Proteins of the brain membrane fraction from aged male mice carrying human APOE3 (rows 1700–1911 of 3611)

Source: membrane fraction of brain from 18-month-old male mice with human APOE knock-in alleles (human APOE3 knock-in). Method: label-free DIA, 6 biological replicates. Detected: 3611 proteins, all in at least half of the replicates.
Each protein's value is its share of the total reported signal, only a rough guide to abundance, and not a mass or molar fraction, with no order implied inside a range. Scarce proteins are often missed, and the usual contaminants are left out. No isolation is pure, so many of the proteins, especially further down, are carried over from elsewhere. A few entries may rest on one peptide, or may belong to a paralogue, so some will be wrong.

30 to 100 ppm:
Gene name	Protein id	Annotated in
Abcb1a	P21447	cell membrane and apical cell membrane
Abhd10	Q6PE15	mitochondrion
Abhd6	Q8R2Y0	late endosome membrane and lysosome
Abl2	Q4JIM5	cytoplasm and cytoskeleton
Acad8	Q9D7B6	mitochondrion
Acads	Q07417	mitochondrion
Acan	Q61282	secreted and extracellular space
Acat2	Q8CAY6	cytoplasm and cytosol
Aco1	P28271	cytoplasm and cytosol
Acot11	Q8VHQ9	mitochondrion and cytoplasm
Acp1	Q9D358	cytoplasm
Acss1	Q99NB1	mitochondrion
Acyp1	P56376	
Adam10	O35598	cell membrane and Golgi
Afdn	Q9QZQ1	cell junction and adherens junction
Agpat5	Q9D1E8	endoplasmic reticulum and nucleus
Akr7a2	Q8CG76	mitochondrion and Golgi
Aldh1a1	P24549	cytoplasm and cytosol
Anln	Q8K298	nucleus and cytoplasm
Anxa7	Q07076	
Api5	O35841	nucleus and cytoplasm
App	P12023	cell membrane and membrane
Arhgap44	Q5SSM3	cell projection and dendritic spine
Arhgef9	Q3UTH8	cytoplasm and postsynaptic density
Aspa	Q8R3P0	cytoplasm and nucleus
Atcay	Q8BHE3	cell projection and axon
Atp9a	O70228	early endosome membrane and recycling endosome membrane
Bag6	Q9Z1R2	cytoplasm and cytosol
Banf1	O54962	nucleus and chromosome
Bcl2l13	P59017	mitochondrion
C1qa	P98086	secreted and cell surface
Ccdc177	Q3UHB8	
Cdc42bpb	Q7TT50	cytoplasm and cell membrane
Cdc42ep1	Q91W92	endomembrane system and cytoplasm
Cdc42ep4	Q9JM96	endomembrane system and cytoplasm
Cend1	Q9JKC6	membrane
Chmp6	P0C0A3	endomembrane system and endosome membrane
Clip2	Q9Z0H8	cytoplasm and cytoskeleton
Cnksr2	Q80YA9	cytoplasm and membrane
Cops2	P61202	cytoplasm and nucleus
Cops3	O88543	cytoplasm and nucleus
Cops4	O88544	cytoplasm and nucleus
Cops6	O88545	cytoplasm and nucleus
Cops8	Q8VBV7	cytoplasm and nucleus
Cpe	Q00493	cytoplasmic vesicle and secretory vesicle
Cpne5	Q8JZW4	perikaryon and cell projection
Cpne9	Q1RLL3	
Cpt1c	Q8BGD5	synapse and cell projection
Crat	P47934	endoplasmic reticulum and peroxisome
Crk	Q64010	cytoplasm and cell membrane
Csnk1d	Q9DC28	cytoplasm and nucleus
Cttnbp2	B9EJA2	cytoplasm and cell cortex
Dars1	Q922B2	cytoplasm
Dbt	P53395	mitochondrion
Dclk2	Q6PGN3	cytoplasm and cytoskeleton
Dctn4	Q8CBY8	cytoplasm and cytoskeleton
Ddb1	Q3U1J4	cytoplasm and nucleus
Dlgap2	Q8BJ42	cell membrane and postsynaptic density
Dnajb6	O54946	cytoplasm and perinuclear region
Dnpep	Q9Z2W0	cytoplasm
Dock9	Q8BIK4	endomembrane system
Ehd1	Q9WVK4	recycling endosome membrane and early endosome membrane
Eipr1	Q8K0G5	Golgi
Elavl3	Q60900	
Elfn2	Q68FM6	membrane
Exoc1	Q8R3S6	midbody and midbody ring
Exoc2	Q9D4H1	midbody and midbody ring
Flna	Q8BTM8	cytoplasm and cell cortex
Fundc1	Q9DB70	mitochondrion
Gabarapl2	P60521	cytoplasmic vesicle and autophagosome
Gad2	P48320	cytoplasm and cytosol
Gars1	Q9CZD3	cytoplasm and mitochondrion
Gatd1	Q8BFQ8	secreted and early endosome
Glrx5	Q80Y14	mitochondrion
Gnl1	P36916	
Grm1	P97772	cell membrane and postsynaptic cell membrane
Grm7	Q68ED2	cell membrane
Gsr	P47791	mitochondrion and cytoplasm
Gsta4	P24472	cytoplasm
H3c2	P84228	nucleus and chromosome
Hcn1	O88704	cell membrane
Hdac11	Q91WA3	nucleus
Hip1r	Q9JKY5	cytoplasm and perinuclear region
Igsf11	P0C673	cell membrane
Igsf21	Q7TNR6	postsynaptic cell membrane
Inpp4a	Q9EPW0	early endosome membrane and recycling endosome membrane
Itgav	P43406	cell membrane and cell junction
Itgb8	Q0VBD0	cell membrane
Kcnd2	Q9Z0V2	cell membrane and cell projection
Kctd8	Q50H33	presynaptic cell membrane and postsynaptic cell membrane
Kdsr	Q6GV12	endoplasmic reticulum
Lama5	Q61001	secreted and extracellular space
Lamp1	P11438	lysosome and endosome membrane
Lamtor1	Q9CQ22	lysosome and late endosome membrane
Mapre1	Q61166	cytoplasm and cytoskeleton
Marchf5	Q3KNM2	mitochondrion and endoplasmic reticulum
Mblac2	Q8BL86	endoplasmic reticulum and cell membrane
Me2	Q99KE1	mitochondrion
Micos13	Q8R404	mitochondrion
Micu3	Q9CTY5	mitochondrion
Mpst	Q99J99	cytoplasm and mitochondrion
Mrps34	Q9JIK9	mitochondrion
Mrps7	Q80X85	mitochondrion
Mtmr1	Q9Z2C4	cell membrane and cytoplasm
Mtpn	P62774	cytoplasm and nucleus
Mtss2	Q6P9S0	cytoplasm and cell projection
Nars1	Q8BP47	cytoplasm
Necab2	Q91ZP9	cytoplasm and cell projection
Nectin1	Q9JKF6	cell membrane and cell junction
Nfu1	Q9QZ23	mitochondrion and cytoplasm
Nid2	O88322	secreted and extracellular space
Nif3l1	Q9EQ80	cytoplasm and nucleus
Nova2	A0A1W2P872	nucleus
Nptxr	Q99J85	membrane
Nrxn2	E9Q7X7	presynaptic cell membrane
Nup93	Q8BJ71	nucleus and nuclear pore complex
Pafah1b3	Q61205	cytoplasm
Paics	Q9DCL9	
Pam	P97467	cytoplasmic vesicle and secretory vesicle membrane
Pck2	Q8BH04	mitochondrion
Pdcd10	Q8VE70	cytoplasm and Golgi
Pdcd5	P56812	
Pdcd6	P12815	endoplasmic reticulum and cytoplasmic vesicle
Pdk2	Q9JK42	mitochondrion
Pea15	Q62048	cytoplasm
Pgls	Q9CQ60	cytoplasm
Pgs1	Q8BHF7	mitochondrion
Pin1	Q9QUR7	nucleus and cytoplasm
Plekhb1	Q9QYE9	membrane and cytoplasm
Pls3	Q99K51	cytoplasm
Plxna1	P70206	cell membrane
Pmpca	Q9DC61	mitochondrion
Prmt8	Q6PAK3	cell membrane
Prpf8	Q99PV0	nucleus
Prr7	Q3V0I2	cell membrane and postsynaptic cell membrane
Psap	Q61207	secreted and lysosome
Psma3	O70435	cytoplasm and nucleus
Psmb6	Q60692	cytoplasm and nucleus
Psmc1	P62192	cytoplasm and nucleus
Psmc2	P46471	cytoplasm
Psmc5	P62196	cytoplasm and nucleus
Psmd13	Q9WVJ2	
Psmd5	Q8BJY1	
Psmd9	Q9CR00	
Ptbp1	P17225	nucleus
Raly	Q64012	nucleus
Rap1gap	A2ALS5	Golgi
Rbfox1	Q9JJ43	nucleus and cytoplasm
Rcc1	Q8VE37	nucleus and chromosome
Rcc2	Q8BK67	nucleus and nucleolus
Rcn2	Q8BP92	endoplasmic reticulum
Relch	Q148V7	recycling endosome and Golgi
Rftn2	Q8CHX7	cell membrane
Rmdn1	Q9DCV4	cytoplasm and cytoskeleton
Rnf14	Q9JI90	cytoplasm and nucleus
Rnh1	Q91VI7	cytoplasm and nucleus
Rpl8	P62918	cytoplasm
Rps24	P62849	cytoplasm and nucleus
Rras	P10833	cell membrane
Rtn4ip1	Q924D0	mitochondrion
RTRAF	Q9CQE8	nucleus and cytoplasm
Rusf1	Q91W34	membrane
Scai	Q8C8N2	membrane and nucleus
Scarb2	O35114	lysosome
Scn4b	Q7M729	cell membrane
Scn8a	Q9WTU3	cell membrane and cell projection
Sec23a	Q01405	cytoplasmic vesicle and copii-coated vesicle membrane
Sema7a	Q9QUR8	cell membrane
Sf3a1	Q8K4Z5	nucleus
Sgta	Q8BJU0	cytoplasm and nucleus
Slc20a2	Q80UP8	cell membrane and apical cell membrane
Slc25a10	Q9QZD8	mitochondrion
Slc30a9	Q5IRJ6	mitochondrion and nucleus
Slc6a7	Q6PGE7	synaptic cell membrane
Smap1	Q91VZ6	cell membrane
Snrnp40	Q6PE01	nucleus
Snrpg	P62309	cytoplasm and cytosol
Snx4	Q91YJ2	early endosome and early endosome membrane
Spcs2	Q9CYN2	endoplasmic reticulum
Spire1	Q52KF3	cytoplasm and cytoskeleton
Spr	Q64105	cytoplasm
Ssbp1	Q9CYR0	mitochondrion
Ssr4	Q62186	endoplasmic reticulum
Stub1	Q9WUD1	cytoplasm and nucleus
Sub1	P11031	nucleus
Taldo1	Q93092	nucleus and cytoplasm
Tfrc	Q62351	cell membrane and melanosome
Tinagl1	Q99JR5	secreted
Tln1	P26039	cell projection and ruffle membrane
Tm9sf2	P58021	endosome membrane and Golgi
Tmem160	Q9D938	mitochondrion
Tmod3	Q9JHJ0	cytoplasm and cytoskeleton
Tmx3	Q8BXZ1	endoplasmic reticulum
Tnks1bp1	P58871	nucleus and cytoplasm
Tomm40l	Q9CZR3	mitochondrion
Tppp3	Q9CRB6	cytoplasm and cytoskeleton
Tra2a	Q6PFR5	nucleus
Traf3	Q60803	cytoplasm and endosome
Trappc5	Q9CQA1	Golgi and endoplasmic reticulum
Tsfm	Q9CZR8	mitochondrion
Ttyh3	Q6P5F7	cell membrane
Ubqln2	Q9QZM0	cytoplasm and nucleus
Usp9x	P70398	cytoplasm and cytosol
Vps13c	Q8BX70	mitochondrion and lipid droplet
Vps16	Q920Q4	late endosome membrane and lysosome
Vps52	Q8C754	Golgi and endosome membrane
Vps53	Q8CCB4	Golgi and endosome membrane
Wdr13	Q91V09	nucleus
Wdr44	Q6NVE8	cytoplasm and cytosol
Wdr48	Q8BH57	nucleus and cytoplasm
Xkr4	Q5GH67	cell membrane
Ykt6	Q9CQW1	cytoplasm and cytosol